**CNOT2 (NOT2_3_5 domain-containing protein) in Gallus gallus**

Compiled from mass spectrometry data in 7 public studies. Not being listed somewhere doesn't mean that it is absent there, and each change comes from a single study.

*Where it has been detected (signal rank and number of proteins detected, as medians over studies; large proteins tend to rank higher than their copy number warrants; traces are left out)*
- bursa of Fabricius (Gallus gallus with Reticuloendotheliosis virus)  rank 1800 of 5600 (1 study)
- midbrain  rank 1900 of 5800 (1 study)
- chondrogenic micromass culture  rank 2000 of 5900 (1 study)
- DT40 cells  rank 2000 of 5100 (2 studies, 1900 to 2000)
- brain  rank 2300 of 6300 (1 study)
- liver  rank 2900 of 5300 (1 study)

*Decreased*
- chondrogenic micromass cultures from chicken embryonic limb bud chondroprogenitor cells | day 15 vs day 1 of chondrogenic culture | 3.6-fold (n=3)
- chondrogenic micromass cultures from chicken embryonic limb bud chondroprogenitor cells | day 6 vs day 1 of chondrogenic culture | 2.1-fold (n=3)